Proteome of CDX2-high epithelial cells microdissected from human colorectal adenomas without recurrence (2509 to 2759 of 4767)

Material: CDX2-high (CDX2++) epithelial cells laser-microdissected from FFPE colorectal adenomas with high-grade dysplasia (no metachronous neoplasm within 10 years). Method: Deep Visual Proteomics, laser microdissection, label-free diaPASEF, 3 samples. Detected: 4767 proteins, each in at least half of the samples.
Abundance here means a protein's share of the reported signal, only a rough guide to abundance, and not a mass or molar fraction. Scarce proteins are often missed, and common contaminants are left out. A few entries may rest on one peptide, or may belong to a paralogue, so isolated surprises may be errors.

DDX19B (RNA helicase) [H3BQK0]: 55 ppm; A2M (Alpha-2-macroglobulin) [P01023]: 55 ppm; ARHGEF10L (Rho guanine nucleotide exchange factor 10-like protein) [Q9HCE6]: 55 ppm; PFDN6 (Prefoldin subunit 6) [O15212]: 55 ppm; FN1 (Fibronectin) [P02751]: 55 ppm; HS1BP3 (HCLS1-binding protein 3) [Q53T59]: 55 ppm; CDIPT (CDP-diacylglycerol--inositol 3-phosphatidyltransferase) [O14735]: 55 ppm; DNASE2 (Deoxyribonuclease-2-alpha) [O00115]: 55 ppm; SEC24B (Protein transport protein Sec24B) [O95487]: 55 ppm; KBTBD11 (Kelch repeat and BTB domain-containing protein 11) [O94819]: 55 ppm; IMPA2 (Inositol monophosphatase 2) [O14732]: 55 ppm; KDM1A (Lysine-specific histone demethylase 1A) [O60341]: 54 ppm; AGO1 (Protein argonaute-1) [Q9UL18]: 54 ppm; TFB1M (Dimethyladenosine transferase 1, mitochondrial) [Q8WVM0]: 54 ppm; H6PD (GDH/6PGL endoplasmic bifunctional protein) [O95479]: 54 ppm; EHD1 (EH domain-containing protein 1) [A0A024R571]: 54 ppm; RTF1 (RNA polymerase-associated protein RTF1 homolog) [Q92541]: 54 ppm; PIN4 (Peptidyl-prolyl cis-trans isomerase NIMA-interacting 4) [Q9Y237]: 54 ppm; F11R (Junctional adhesion molecule A) [Q9Y624]: 54 ppm; ITPK1 (Inositol-tetrakisphosphate 1-kinase) [Q13572]: 54 ppm.
MPO (Myeloperoxidase) [P05164]: 54 ppm; SEPTIN10 (Septin-10) [Q9P0V9]: 54 ppm; SAC3D1 (SAC3 domain-containing protein 1) [A6NKF1]: 54 ppm; GLRX (Glutaredoxin-1) [P35754]: 54 ppm; MYO1E (Unconventional myosin-Ie) [Q12965]: 54 ppm; SCAMP2 (Secretory carrier-associated membrane protein 2) [O15127]: 54 ppm; PYCR3 (Pyrroline-5-carboxylate reductase 3) [Q53H96]: 54 ppm; EI24 (Etoposide-induced protein 2.4 homolog) [O14681]: 54 ppm; HGS (Hepatocyte growth factor-regulated tyrosine kinase substrate) [O14964]: 54 ppm; SELENOH (Selenoprotein H) [Q8IZQ5]: 54 ppm; TRIM21 (E3 ubiquitin-protein ligase TRIM21) [P19474]: 54 ppm; PNO1 (RNA-binding protein PNO1) [Q9NRX1]: 54 ppm; CNOT10 (CCR4-NOT transcription complex subunit 10) [Q9H9A5]: 54 ppm; SDAD1 (Protein SDA1 homolog) [Q9NVU7]: 54 ppm; DDX25 (ATP-dependent RNA helicase DDX25) [Q9UHL0]: 54 ppm; SUGP2 (SURP and G-patch domain containing 2) [M0R2Z9]: 54 ppm; FOXRED1 (FAD-dependent oxidoreductase domain-containing protein 1) [Q96CU9]: 54 ppm; FRAS1 (Extracellular matrix organizing protein FRAS1) [Q86XX4]: 54 ppm; TMEM70 (Transmembrane protein 70, mitochondrial) [Q9BUB7]: 54 ppm; MAPK8IP3 (C-Jun-amino-terminal kinase-interacting protein 3) [Q9UPT6]: 54 ppm.
SPCS1 (Signal peptidase complex subunit 1) [Q9Y6A9]: 54 ppm; DRG2 (Developmentally-regulated GTP-binding protein 2) [P55039]: 54 ppm; MMP9 (Matrix metalloproteinase-9) [P14780]: 54 ppm; ABCD3 (ATP-binding cassette sub-family D member 3) [P28288]: 54 ppm; ALOX5 (Polyunsaturated fatty acid 5-lipoxygenase) [P09917]: 54 ppm; RAB22A (Ras-related protein Rab-22A) [Q9UL26]: 54 ppm; MYO5B (Unconventional myosin-Vb) [Q9ULV0]: 54 ppm; GOLGA3 (Golgin subfamily A member 3) [Q08378]: 54 ppm; RBM7 (RNA-binding protein 7) [J3KPD3]: 54 ppm; QSOX1 (Sulfhydryl oxidase 1) [O00391]: 54 ppm; VMA21 (Vacuolar ATPase assembly integral membrane protein VMA21) [Q3ZAQ7]: 54 ppm; DACH1 (Dachshund homolog 1) [Q9UI36]: 54 ppm; TP53I3 (Quinone oxidoreductase PIG3) [Q53FA7]: 54 ppm; EXOSC9 (Exosome complex component RRP45) [Q06265]: 54 ppm; PIH1D1 (PIH1 domain-containing protein 1) [Q9NWS0]: 54 ppm; BLVRA (Biliverdin reductase A) [P53004]: 54 ppm; POLR2H (DNA-directed RNA polymerases I, II, and III subunit RPABC3) [P52434]: 54 ppm; SURF1 (Surfeit locus protein 1) [Q15526]: 54 ppm; SKIC3 (Superkiller complex protein 3) [Q6PGP7]: 54 ppm; SERPING1 (Plasma protease C1 inhibitor) [P05155]: 54 ppm.
INTS11 (Integrator complex subunit 11) [A0A087WXT8]: 54 ppm; PAK4 (Serine/threonine-protein kinase PAK 4) [O96013]: 54 ppm; ARHGEF7 (Rho guanine nucleotide exchange factor 7) [B1ALK7]: 54 ppm; UBAP2 (Ubiquitin-associated protein 2) [Q5T6F2]: 53 ppm; FBXL18 (F-box/LRR-repeat protein 18) [Q96ME1]: 53 ppm; PSMF1 (Proteasome inhibitor PI31 subunit) [Q92530]: 53 ppm; PRPS2 (Ribose-phosphate pyrophosphokinase 2) [P11908]: 53 ppm; SLAIN2 (SLAIN motif-containing protein 2) [Q9P270]: 53 ppm; GRAMD4 (GRAM domain-containing protein 4) [Q6IC98]: 53 ppm; WDFY1 (WD repeat and FYVE domain-containing protein 1) [Q8IWB7]: 53 ppm; COL4A2 (Collagen alpha-2(IV) chain) [P08572]: 53 ppm; ABHD16A (Phosphatidylserine lipase ABHD16A) [O95870]: 53 ppm; YARS2 (Tyrosine--tRNA ligase, mitochondrial) [Q9Y2Z4]: 53 ppm; NOB1 (RNA-binding protein NOB1) [Q9ULX3]: 53 ppm; IGFBP2 (Insulin-like growth factor-binding protein 2) [P18065]: 53 ppm, seen in 2 of 3; SHMT1 (Serine hydroxymethyltransferase, cytosolic) [P34896]: 53 ppm; MRPL11 (Large ribosomal subunit protein uL11m) [Q9Y3B7]: 53 ppm; CCDC12 (Coiled-coil domain containing 12) [J3KR35]: 53 ppm; SUPV3L1 (ATP-dependent RNA helicase SUPV3L1, mitochondrial) [Q8IYB8]: 53 ppm; TOM1 (Target of Myb1 membrane trafficking protein) [O60784]: 53 ppm.
TJP1 (Tight junction protein 1) [Q07157]: 53 ppm; DHX36 (ATP-dependent DNA/RNA helicase DHX36) [Q9H2U1]: 53 ppm; ARSL (Arylsulfatase L) [P51690]: 53 ppm; AMACR (Alpha-methylacyl-CoA racemase) [Q9UHK6]: 53 ppm; RAB4A (Ras-related protein Rab-4A) [P20338]: 53 ppm; SORL1 (Sortilin-related receptor) [Q92673]: 53 ppm; RPS23 (Small ribosomal subunit protein uS12) [P62266]: 53 ppm; ZCCHC8 (Zinc finger CCHC domain-containing protein 8) [Q6NZY4]: 53 ppm; RIDA (2-iminobutanoate/2-iminopropanoate deaminase) [P52758]: 53 ppm; NEO1 (Neogenin) [Q92859]: 53 ppm; LENG9 (Leukocyte receptor cluster member 9) [Q96B70]: 53 ppm; REPS2 (RalBP1-associated Eps domain-containing protein 2) [Q8NFH8]: 53 ppm; GTF3C1 (General transcription factor 3C polypeptide 1) [Q12789]: 53 ppm; TNPO3 (Transportin-3) [Q9Y5L0]: 53 ppm; TRAPPC9 (Trafficking protein particle complex subunit 9) [Q96Q05]: 53 ppm; RPS17 (Small ribosomal subunit protein eS17) [P08708]: 53 ppm; DFFA (DNA fragmentation factor subunit alpha) [O00273]: 53 ppm; MYO5C (Unconventional myosin-Vc) [Q9NQX4]: 53 ppm; SDC4 (Syndecan-4) [P31431]: 52 ppm; PTER (N-acetyltaurine hydrolase) [Q96BW5]: 52 ppm.
WIPF2 (WAS/WASL-interacting protein family member 2) [Q8TF74]: 52 ppm; FAH (Fumarylacetoacetase) [P16930]: 52 ppm; NOL4L (Nucleolar protein 4 like) [A0A087X0N3]: 52 ppm; IFI16 (Gamma-interferon-inducible protein 16) [Q16666]: 52 ppm; YTHDF2 (YTH domain-containing family protein 2) [Q9Y5A9]: 52 ppm; EMILIN1 (EMILIN-1) [Q9Y6C2]: 52 ppm; GALNT12 (Polypeptide N-acetylgalactosaminyltransferase 12) [Q8IXK2]: 52 ppm; XRN1 (5'-3' exoribonuclease 1) [Q8IZH2]: 52 ppm; UTP3 (Something about silencing protein 10) [Q9NQZ2]: 52 ppm; GFM2 (Ribosome-releasing factor 2, mitochondrial) [Q969S9]: 52 ppm; GPR107 (Protein GPR107) [Q5VW38]: 52 ppm; KPNA2 (Importin subunit alpha-1) [P52292]: 52 ppm; NDUFAF4 (NADH dehydrogenase [ubiquinone] 1 alpha subcomplex assembly factor 4) [Q9P032]: 52 ppm; PARP14 (Protein mono-ADP-ribosyltransferase PARP14) [Q460N5]: 52 ppm; SLC44A2 (Choline transporter-like protein 2) [Q8IWA5]: 52 ppm; VAMP3 (Vesicle-associated membrane protein 3) [Q15836]: 52 ppm; UNC119 (Protein unc-119 homolog A) [Q13432]: 52 ppm; RANBP3 (Ran-binding protein 3) [Q9H6Z4]: 52 ppm; CFDP1 (Craniofacial development protein 1) [Q9UEE9]: 52 ppm; SIN3A (Paired amphipathic helix protein Sin3a) [Q96ST3]: 52 ppm.
RPS27L (Ribosomal protein eS27-like) [Q71UM5]: 52 ppm; NOL7 (U3 small nucleolar RNA-associated protein NOL7) [Q9UMY1]: 52 ppm; STAMBP (STAM-binding protein) [O95630]: 52 ppm; TUBGCP3 (Gamma-tubulin complex component 3) [Q96CW5]: 52 ppm; RBBP5 (Retinoblastoma-binding protein 5) [Q15291]: 52 ppm; NT5C2 (Cytosolic purine 5'-nucleotidase) [P49902]: 52 ppm; IGF2BP3 (Insulin-like growth factor 2 mRNA-binding protein 3) [O00425]: 52 ppm; TFIP11 (Tuftelin-interacting protein 11) [Q9UBB9]: 52 ppm; COX15 (Heme A synthase COX15) [Q7KZN9]: 52 ppm; APOL1 (Apolipoprotein L1) [O14791]: 52 ppm; CLPX (ATP-dependent clpX-like chaperone, mitochondrial) [O76031]: 52 ppm; RALGAPA2 (Ral GTPase-activating protein subunit alpha-2) [Q2PPJ7]: 52 ppm; IL18 (Interleukin-18) [Q14116]: 52 ppm; NUP43 (Nucleoporin Nup43) [Q8NFH3]: 52 ppm; ME1 (NADP-dependent malic enzyme) [P48163]: 52 ppm; SEL1L (Protein sel-1 homolog 1) [Q9UBV2]: 51 ppm; PDZD8 (PDZ domain-containing protein 8) [Q8NEN9]: 51 ppm; ARHGDIB (Rho GDP-dissociation inhibitor 2) [P52566]: 51 ppm; SLC39A11 (Zinc transporter ZIP11) [J3QLB2]: 51 ppm; EPB41 (Protein 4.1) [P11171]: 51 ppm.
GTF2B (Transcription initiation factor IIB) [Q00403]: 51 ppm; PBLD (Phenazine biosynthesis-like domain-containing protein) [P30039]: 51 ppm; BAIAP2L1 (BAR/IMD domain-containing adapter protein 2-like 1) [Q9UHR4]: 51 ppm; TRPT1 (tRNA 2'-phosphotransferase 1) [Q86TN4]: 51 ppm; NDUFB9 (NADH dehydrogenase [ubiquinone] 1 beta subcomplex subunit 9) [Q9Y6M9]: 51 ppm; TRIP12 (E3 ubiquitin-protein ligase TRIP12) [Q14669]: 51 ppm; AMFR (E3 ubiquitin-protein ligase AMFR) [Q9UKV5]: 51 ppm; PSAP (Prosaposin) [P07602]: 51 ppm; UFM1 (Ubiquitin-fold modifier 1) [P61960]: 51 ppm; KPNA4 (Importin subunit alpha-3) [O00629]: 51 ppm; WDR44 (WD repeat-containing protein 44) [Q5JSH3]: 51 ppm; TOP2A (DNA topoisomerase 2-alpha) [P11388]: 51 ppm; WDR13 (WD repeat-containing protein 13) [Q9H1Z4]: 51 ppm; POSTN (Periostin) [Q15063]: 51 ppm, seen in 2 of 3; NARS2 (Asparaginyl-tRNA synthetase) [Q96I59]: 51 ppm; DDX24 (ATP-dependent RNA helicase DDX24) [Q9GZR7]: 51 ppm; CD74 (HLA class II histocompatibility antigen gamma chain) [P04233]: 51 ppm; RABEP1 (Rab GTPase-binding effector protein 1) [Q15276]: 51 ppm; COL3A1 (Collagen alpha-1(III) chain) [P02461]: 51 ppm; ZFR (Zinc finger RNA-binding protein) [Q96KR1]: 51 ppm.
IGHV4-38-2 (Immunoglobulin heavy variable 4-38-2) [P0DP08]: 51 ppm; RBM22 (Pre-mRNA-splicing factor RBM22) [Q9NW64]: 51 ppm; GTF3C4 (General transcription factor 3C polypeptide 4) [Q9UKN8]: 51 ppm; NKRF (NF-kappa-B-repressing factor) [O15226]: 51 ppm; PCIF1 (mRNA (2'-O-methyladenosine-N(6)-)-methyltransferase) [Q9H4Z3]: 51 ppm; TMEM123 (Porimin) [Q8N131]: 51 ppm; NDUFB3 (NADH dehydrogenase [ubiquinone] 1 beta subcomplex subunit 3) [O43676]: 51 ppm; SGSH (N-sulphoglucosamine sulphohydrolase) [P51688]: 51 ppm; IMP4 (U3 small nucleolar ribonucleoprotein protein IMP4) [Q96G21]: 51 ppm; ABCB7 (Iron-sulfur clusters transporter ABCB7, mitochondrial) [O75027]: 51 ppm; PGGT1B (Geranylgeranyl transferase type-1 subunit beta) [P53609]: 51 ppm; CDK9 (Cyclin-dependent kinase 9) [P50750]: 51 ppm; FDFT1 (Squalene synthase) [P37268]: 51 ppm; VPS52 (Vacuolar protein sorting-associated protein 52 homolog) [Q8N1B4]: 51 ppm; PPP4R1 (Serine/threonine-protein phosphatase 4 regulatory subunit 1) [Q8TF05]: 50 ppm; MTHFD2 (Bifunctional methylenetetrahydrofolate dehydrogenase/cyclohydrolase, mitochondrial) [P13995]: 50 ppm; RASEF (Ras and EF-hand domain-containing protein) [Q8IZ41]: 50 ppm; CHMP4A (Charged multivesicular body protein 4a) [Q9BY43]: 50 ppm; PLCH1 (1-phosphatidylinositol 4,5-bisphosphate phosphodiesterase eta-1) [Q4KWH8]: 50 ppm; DHRS1 (Dehydrogenase/reductase SDR family member 1) [Q96LJ7]: 50 ppm.
DNAJC9 (DnaJ homolog subfamily C member 9) [Q8WXX5]: 50 ppm; MGST3 (Glutathione S-transferase 3, mitochondrial) [O14880]: 50 ppm; ACAD8 (Isobutyryl-CoA dehydrogenase, mitochondrial) [Q9UKU7]: 50 ppm; RABGGTB (Geranylgeranyl transferase type-2 subunit beta) [P53611]: 50 ppm; ATP5PF (ATP synthase peripheral stalk subunit F6, mitochondrial) [P18859]: 50 ppm; PAFAH1B1 (Platelet-activating factor acetylhydrolase IB subunit beta) [P43034]: 50 ppm; SLC25A11 (Mitochondrial 2-oxoglutarate/malate carrier protein) [Q02978]: 50 ppm; MAP4K4 (Mitogen-activated protein kinase kinase kinase kinase 4) [O95819]: 50 ppm; ISOC2 (Isochorismatase domain-containing protein 2) [Q96AB3]: 50 ppm; EXOSC10 (Exosome complex component 10) [Q01780]: 50 ppm; ACSL3 (Fatty acid CoA ligase Acsl3) [O95573]: 50 ppm; APAF1 (Apoptotic protease-activating factor 1) [O14727]: 50 ppm; ELMO3 (Engulfment and cell motility protein 3) [Q96BJ8]: 50 ppm; SH3BP1 (SH3 domain-binding protein 1) [Q9Y3L3]: 50 ppm; C11orf98 (Uncharacterized protein C11orf98) [E9PRG8]: 50 ppm; DTX3L (E3 ubiquitin-protein ligase DTX3L) [Q8TDB6]: 50 ppm; GOLPH3 (Golgi phosphoprotein 3) [Q9H4A6]: 50 ppm; ERAL1 (GTPase Era, mitochondrial) [O75616]: 50 ppm; MEPCE (7SK snRNA methylphosphate capping enzyme) [Q7L2J0]: 50 ppm; MT-ND5 (NADH-ubiquinone oxidoreductase chain 5) [P03915]: 50 ppm, seen in 2 of 3.
XRCC1 (X-ray repair cross complementing 1) [F5H8D7]: 50 ppm; FCHO2 (F-BAR domain only protein 2) [Q0JRZ9]: 50 ppm; TBC1D2 (TBC1 domain family member 2A) [Q9BYX2]: 50 ppm; XPC (DNA repair protein complementing XP-C cells) [Q01831]: 50 ppm; EEA1 (Early endosome antigen 1) [Q15075]: 50 ppm; OXCT1 (Succinyl-CoA:3-ketoacid coenzyme A transferase 1, mitochondrial) [P55809]: 50 ppm; PTPN6 (Tyrosine-protein phosphatase non-receptor type 6) [P29350]: 50 ppm; SNX15 (Sorting nexin-15) [Q9NRS6]: 50 ppm; BNIP1 (Vesicle transport protein SEC20) [Q12981]: 50 ppm; ADPRS (ADP-ribosylhydrolase ARH3) [Q9NX46]: 50 ppm; SEC24D (Protein transport protein Sec24D) [O94855]: 50 ppm; HKDC1 (Hexokinase HKDC1) [Q2TB90]: 49 ppm; LCLAT1 (Lysocardiolipin acyltransferase 1) [Q6UWP7]: 49 ppm; HMOX2 (Heme oxygenase 2) [P30519]: 49 ppm; ENGASE (Cytosolic endo-beta-N-acetylglucosaminidase) [Q8NFI3]: 49 ppm; PDPR (Pyruvate dehydrogenase phosphatase regulatory subunit, mitochondrial) [Q8NCN5]: 49 ppm; CDKN2AIPNL (CDKN2AIP N-terminal-like protein) [Q96HQ2]: 49 ppm; TTC19 (Tetratricopeptide repeat protein 19, mitochondrial) [Q6DKK2]: 49 ppm; NGDN (Neuroguidin) [Q8NEJ9]: 49 ppm; UTP20 (Small subunit processome component 20 homolog) [O75691]: 49 ppm.
CHD8 (Chromodomain-helicase-DNA-binding protein 8) [Q9HCK8]: 49 ppm; COPS4 (COP9 signalosome complex subunit 4) [Q9BT78]: 49 ppm; PAM16 (Mitochondria-associated granulocyte macrophage CSF-signaling molecule) [I3L0X9]: 49 ppm; NUSAP1 (Nucleolar and spindle-associated protein 1) [Q9BXS6]: 49 ppm; RFC2 (Replication factor C subunit 2) [P35250]: 49 ppm; PLXNA1 (Plexin-A1) [Q9UIW2]: 49 ppm; THOP1 (Thimet oligopeptidase) [P52888]: 49 ppm; GIT1 (ARF GTPase-activating protein GIT1) [Q9Y2X7]: 49 ppm; ACTR1A (Alpha-centractin) [P61163]: 49 ppm; UBE3C (Ubiquitin-protein ligase E3C) [Q15386]: 49 ppm; ABLIM1 (Actin-binding LIM protein 1) [O14639]: 49 ppm; THOC6 (THO complex subunit 6) [Q86W42]: 49 ppm; UBA6 (Ubiquitin-like modifier-activating enzyme 6) [A0AVT1]: 49 ppm; LYN (Tyrosine-protein kinase Lyn) [P07948]: 49 ppm; WDR70 (WD repeat-containing protein 70) [Q9NW82]: 49 ppm; EPHA2 (Ephrin type-A receptor 2) [P29317]: 49 ppm; ELMOD2 (ELMO domain-containing protein 2) [Q8IZ81]: 49 ppm; EGFR (Epidermal growth factor receptor) [P00533]: 49 ppm; NOP14 (Nucleolar protein 14) [P78316]: 49 ppm; MMTAG2 (Multiple myeloma tumor-associated protein 2) [Q9BU76]: 49 ppm.
PRKAR1A (cAMP-dependent protein kinase type I-alpha regulatory subunit) [P10644]: 49 ppm; SPRYD7 (SPRY domain-containing protein 7) [Q5W111]: 49 ppm; NMD3 (60S ribosomal export protein NMD3) [Q96D46]: 49 ppm; MRPS9 (Small ribosomal subunit protein uS9m) [P82933]: 49 ppm; OTUD6B (Deubiquitinase OTUD6B) [Q8N6M0]: 48 ppm; FAM83B (Protein FAM83B) [Q5T0W9]: 48 ppm; NID1 (Nidogen-1) [P14543]: 48 ppm; CARS2 (Probable cysteine--tRNA ligase, mitochondrial) [Q9HA77]: 48 ppm; PPP6R3 (Protein phosphatase 6 regulatory subunit 3) [H7BXH2]: 48 ppm; MUC13 (Mucin-13) [Q9H3R2]: 48 ppm; TBC1D4 (TBC1 domain family member 4) [O60343]: 48 ppm.